## BT_2659 (DUF3868 domain-containing protein), Bacteroides thetaiotaomicron [Q8A4E0]

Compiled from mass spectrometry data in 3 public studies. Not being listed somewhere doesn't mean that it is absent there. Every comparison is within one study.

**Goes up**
- glucose-6-phosphate dehydrogenase (BT1221) deletion vs wild type, in outer membrane vesicles from cultures of Bacteroides thetaiotaomicron VPI-5482: 6.7x (n=5)
- BT1221 (G6PDH) deletion vs wild type, in whole cells of Bacteroides thetaiotaomicron VPI-5482: quantified only in ΔG6PDH (n=6)

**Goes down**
- bamH deletion vs wild type, in total membrane fraction of Bacteroides thetaiotaomicron VPI-5482 cultured anaerobically in rich medium: quantified only in wild type (n=3)